## adk (Adenylate kinase), Yersinia pestis

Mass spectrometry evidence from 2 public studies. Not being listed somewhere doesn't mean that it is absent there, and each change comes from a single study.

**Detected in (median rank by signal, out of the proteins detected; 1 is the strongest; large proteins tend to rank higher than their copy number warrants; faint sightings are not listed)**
• flea proventriculus (Yersinia pestis with Xenopsylla cheopis) [#310 of 1300 (1 study)]
• cultured cells [#440 of 1600 (1 study)]

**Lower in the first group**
• Yersinia pestis KIM10+ grown in LB broth at 37 °C to mid-exponential phase; hdfR deletion vs wild type, grown at 37 °C: 1.7-fold (n=5)